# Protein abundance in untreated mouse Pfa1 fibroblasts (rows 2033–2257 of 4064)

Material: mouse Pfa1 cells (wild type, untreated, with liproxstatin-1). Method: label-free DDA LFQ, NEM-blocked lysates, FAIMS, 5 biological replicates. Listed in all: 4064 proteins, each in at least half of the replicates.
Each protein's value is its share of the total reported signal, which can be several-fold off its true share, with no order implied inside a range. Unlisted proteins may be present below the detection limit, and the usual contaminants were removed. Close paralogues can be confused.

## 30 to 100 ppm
Gene,Protein
Aaas,Aladin
Aak1,AP2-associated protein kinase 1
Acacb,Acetyl-CoA carboxylase 2
Acyp1,Acylphosphatase-1
Adissp,Adipose-secreted signaling protein
Adk,Adenosine kinase
Adnp,Activity-dependent neuroprotector homeobox protein
Adpgk,ADP-dependent glucokinase
Adprh,ADP-ribosylhydrolase ARH1
Aftph,Aftiphilin
Ampd2,AMP deaminase 2
Anapc7,Anaphase-promoting complex subunit 7
Anln,Anillin
Ap3d1,AP-3 complex subunit delta-1
Appl1,DCC-interacting protein 13-alpha
Arf5,ADP-ribosylation factor 5
Arfip1,Arfaptin-1
Arhgap5,Rho GTPase-activating protein 5
Arhgef1,Rho guanine nucleotide exchange factor 1
Armc6,Armadillo repeat-containing protein 6
Atp6ap2,Renin receptor
Atp6v1e1,V-type proton ATPase subunit E 1
Bclaf1,Bcl-2-associated transcription factor 1
Btaf1,B-TFIID TATA-box binding protein associated factor 1
Bud23,18S rRNA (guanine-N(7))-methyltransferase
Ccdc6,Coiled-coil domain-containing protein 6
Ccdc86,Coiled-coil domain-containing protein 86
Cdk7,Cyclin-dependent kinase 7
Cdk9,Cyclin-dependent kinase 9
Cebpb,CCAAT/enhancer-binding protein beta
Cep170,Centrosomal protein of 170 kDa
Chaf1a,Chromatin assembly factor 1 subunit A
Cisd1,CDGSH iron-sulfur domain-containing protein 1
Clpb,Mitochondrial disaggregase
Cnot11,CCR4-NOT transcription complex subunit 11
Cnot9,CCR4-NOT transcription complex subunit 9
Cpt2,"Carnitine O-palmitoyltransferase 2, mitochondrial"
Ctbp2,C-terminal-binding protein 2
Cul5,Cullin-5
Cwc27,Spliceosome-associated protein CWC27 homolog
Dag1,Dystroglycan 1
Ddrgk1,DDRGK domain-containing protein 1
Dhx29,ATP-dependent RNA helicase DHX29
Dhx30,ATP-dependent RNA helicase DHX30
Dhx33,ATP-dependent RNA helicase DHX33
Dnaaf10,Dynein axonemal assembly factor 10
Dnaaf5,Dynein axonemal assembly factor 5
Dnajc11,DnaJ homolog subfamily C member 11
Dph2,2-(3-amino-3-carboxypropyl)histidine synthase subunit 2
Eef1e1,Eukaryotic translation elongation factor 1 epsilon-1
Eif2ak2,"Interferon-induced, double-stranded RNA-activated protein kinase"
Eif2b1,Translation initiation factor eIF2B subunit alpha
Eif2b2,Translation initiation factor eIF2B subunit beta
Emc7,Endoplasmic reticulum membrane protein complex subunit 7
Enoph1,Enolase-phosphatase E1
Eps15,Epidermal growth factor receptor substrate 15
Ero1a,ERO1-like protein alpha
Esf1,ESF1 homolog
Exosc7,Exosome complex exonuclease RRP42
Faf2,FAS-associated factor 2
Fam162a,Protein FAM162A
Fermt2,Fermitin family homolog 2
Fis1,Mitochondrial fission 1 protein
Foxk1,Forkhead box protein K1
Gabpa,GA-binding protein alpha chain
Gm58354,"Predicted gene, 58354"
Gmds,"GDP-mannose 4,6 dehydratase"
Golph3,Golgi phosphoprotein 3
Gpkow,G-patch domain and KOW motifs-containing protein
Gusb,Beta-glucuronidase
H2-D1,"H-2 class I histocompatibility antigen, D-B alpha chain"
Hccs,Holocytochrome c-type synthase
Heatr5b,HEAT repeat-containing protein 5B
Hmces,Abasic site processing protein HMCES
Inf2,Inverted formin-2
Irf2bp2,Interferon regulatory factor 2-binding protein 2
Iscu,Iron-sulfur cluster assembly enzyme ISCU
Iws1,Protein IWS1 homolog
Kif20a,Kinesin-like protein KIF20A
Kif2c,Kinesin-like protein KIF2C
Klhdc4,Kelch domain-containing protein 4
Kntc1,Kinetochore-associated protein 1
Lage3,EKC/KEOPS complex subunit Lage3
Lgalsl,Galectin-related protein
Lig3,DNA ligase 3
Lims1,LIM and senescent cell antigen-like-containing domain protein 1
Llgl1,Lethal(2) giant larvae protein homolog 1
Lmnb2,Lamin-B2
Lss,Lanosterol synthase
Mad1l1,Mitotic spindle assembly checkpoint protein MAD1
Mak16,Protein MAK16 homolog
Manf,Mesencephalic astrocyte-derived neurotrophic factor
Map1lc3b,Microtubule-associated protein 1 light chain 3 beta
Mavs,Mitochondrial antiviral-signaling protein
Meaf6,Chromatin modification-related protein MEAF6
Micos13,MICOS complex subunit MIC13
Mov10,Putative helicase MOV-10
Mpp1,55 kDa erythrocyte membrane protein
Mprip,Myosin phosphatase Rho-interacting protein
Mrfap1,MORF4 family-associated protein 1
Mrm3,"rRNA methyltransferase 3, mitochondrial"
Mrpl14,Large ribosomal subunit protein uL14m
Mrpl39,Large ribosomal subunit protein mL39
Mrps21,Small ribosomal subunit protein bS21m
Mrps33,Small ribosomal subunit protein mS33
Mta1,Metastasis-associated protein MTA1
Mta3,Metastasis-associated protein MTA3
Mtcl1,Microtubule cross-linking factor 1
Naxe,NAD(P)H-hydrate epimerase
Ncor2,Nuclear receptor corepressor 2
Ndrg1,Protein NDRG1
Ndufa12,NADH dehydrogenase [ubiquinone] 1 alpha subcomplex subunit 12
Ndufa13,NADH dehydrogenase [ubiquinone] 1 alpha subcomplex subunit 13
Ndufaf2,NADH dehydrogenase [ubiquinone] 1 alpha subcomplex assembly factor 2
Ndufaf7,"Protein arginine methyltransferase NDUFAF7, mitochondrial"
Ndufb4,NADH dehydrogenase [ubiquinone] 1 beta subcomplex subunit 4
Ndufv2,"NADH dehydrogenase [ubiquinone] flavoprotein 2, mitochondrial"
Necap1,Adaptin ear-binding coat-associated protein 1
Neo1,Neogenin
Nfic,Nuclear factor 1 C-type
Nfs1,Cysteine desulfurase
Ngdn,Neuroguidin
Nipbl,Nipped-B-like protein
Nit2,Omega-amidase NIT2
Nmd3,60S ribosomal export protein NMD3
Noc4l,Nucleolar complex protein 4 homolog
Nol10,Nucleolar protein 10
Nol11,Nucleolar protein 11
Nol7,U3 small nucleolar RNA-associated protein NOL7
Nol8,Nucleolar protein 8
Nop16,Nucleolar protein 16
Npm3,Nucleoplasmin-3
Nptn,Neuroplastin
Nqo1,NAD(P)H dehydrogenase [quinone] 1
Nt5c,"5'(3')-deoxyribonucleotidase, cytosolic type"
Ogt,UDP-N-acetylglucosamine--peptide N-acetylglucosaminyltransferase 110 kDa subunit
Oxr1,Oxidation resistance protein 1
Pdia5,Protein disulfide-isomerase A5
Pelo,Protein pelota homolog
Phldb1,Pleckstrin homology-like domain family B member 1
Pkn2,Serine/threonine-protein kinase N2
Plod2,"Procollagen-lysine,2-oxoglutarate 5-dioxygenase 2"
Plscr3,Phospholipid scramblase 3
Plxnb2,Plexin-B2
Pold2,DNA polymerase delta subunit 2
Polr1h,DNA-directed RNA polymerase I subunit RPA12
Polr2g,DNA-directed RNA polymerase II subunit RPB7
Polr2i,DNA-directed RNA polymerase II subunit RPB9
Polr2j,DNA-directed RNA polymerase II subunit RPB11
Ppme1,Protein phosphatase methylesterase 1
Praf2,PRA1 family protein 2
Prim1,DNA primase small subunit
Psme2,Proteasome activator complex subunit 2
Ptges2,Prostaglandin E synthase 2
Qtrt1,Queuine tRNA-ribosyltransferase catalytic subunit 1
Qtrt2,Queuine tRNA-ribosyltransferase accessory subunit 2
Rab11fip5,Rab11 family-interacting protein 5
Rabep2,Rab GTPase-binding effector protein 2
Rbbp5,Retinoblastoma-binding protein 5
Rbfox2/Rbfox1,RNA binding protein fox-1 homolog 2
Rcl1,RNA 3'-terminal phosphate cyclase-like protein
Rdh11,Retinol dehydrogenase 11
Reep4,Receptor expression-enhancing protein 4
Rexo4,RNA exonuclease 4
Rhog,Rho-related GTP-binding protein RhoG
Rhot1,Mitochondrial Rho GTPase 1
Ric8a,Chaperone Ric-8A
Rif1,Telomere-associated protein RIF1
Rnpep,Aminopeptidase B
Rock1,Rho-associated protein kinase 1
Rpe,Ribulose-phosphate 3-epimerase
Rpp25l,Ribonuclease P protein subunit p25-like protein
Rrp15,RRP15-like protein
Scamp1,Secretory carrier-associated membrane protein 1
Scarb1,Scavenger receptor class B member 1
Sec24c,"SEC24 homolog C, COPII coat complex component"
Setd7,Histone-lysine N-methyltransferase SETD7
Sigmar1,Sigma non-opioid intracellular receptor 1
Slc39a7,Zinc transporter SLC39A7
Slc4a1ap,"Solute carrier family 4 (anion exchanger), member 1, adaptor protein"
Slc7a6os,Probable RNA polymerase II nuclear localization protein SLC7A6OS
Slfn9,Schlafen family member 9
Slirp,"SRA stem-loop-interacting RNA-binding protein, mitochondrial"
Sltm,SAFB-like transcription modulator
Smarcc1,SWI/SNF complex subunit SMARCC1
Smarcc2,SWI/SNF complex subunit SMARCC2
Smarcd1,SWI/SNF-related matrix-associated actin-dependent regulator of chromatin subfamily D member 1
Smndc1,Survival of motor neuron-related-splicing factor 30
Sms,Spermine synthase
Snrpc,U1 small nuclear ribonucleoprotein C
Sptlc1,Serine palmitoyltransferase 1
Srgap2,SLIT-ROBO Rho GTPase-activating protein 2
Srp14,Signal recognition particle 14 kDa protein
Stx12,Syntaxin-12
Stxbp1,Syntaxin-binding protein 1
Swap70,Switch-associated protein 70
Taf9,Transcription initiation factor TFIID subunit 9
Tamm41,"Phosphatidate cytidylyltransferase, mitochondrial"
Thoc2,THO complex subunit 2
Thumpd1,THUMP domain-containing protein 1
Tm9sf2,Transmembrane 9 superfamily member 2
Tmed9,Transmembrane emp24 domain-containing protein 9
Tmem165,Putative divalent cation/proton antiporter TMEM165
Tmem214,Transmembrane protein 214
Tpd52,Tumor protein D52
Tpp1,Tripeptidyl-peptidase 1
Trim16,Tripartite motif-containing protein 16
Trio,Triple functional domain protein
Trip10,Cdc42-interacting protein 4
Trmt2a,tRNA (uracil-5-)-methyltransferase homolog A
Tsc22d4,TSC22 domain family protein 4
Ttc39b,Tetratricopeptide repeat protein 39B
Ttc9c,Tetratricopeptide repeat protein 9C
Ubxn1,UBX domain-containing protein 1
Uprt,Uracil phosphoribosyltransferase homolog
Usp15,Ubiquitin carboxyl-terminal hydrolase 15
Washc1,WASH complex subunit 1
Wdr5,WD repeat-containing protein 5
Wdr74,WD repeat-containing protein 74
Wrnip1,ATPase WRNIP1
Wtap,Pre-mRNA-splicing regulator WTAP
Xpo7,Exportin-7
Zcchc8,Zinc finger CCHC domain-containing protein 8
Zfp36l2,mRNA decay activator protein ZFP36L2
Znf622,Cytoplasmic 60S subunit biogenesis factor ZNF622